== Aedes aegypti 5577545 (MIF4G domain-containing protein) [Q16JP6] ==

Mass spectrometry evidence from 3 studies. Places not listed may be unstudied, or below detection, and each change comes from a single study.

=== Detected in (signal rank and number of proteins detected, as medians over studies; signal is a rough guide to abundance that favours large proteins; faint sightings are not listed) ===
midgut — rank 810 of 2900 (1 study)
Aag-2 cells — rank 640 of 1400 (1 study)
testis (Aedes aegypti with Wolbachia pipientis) — rank 860 of 2400 (1 study)
embryo (Aedes aegypti with Wolbachia pipientis) — rank 640 of 1000 (1 study)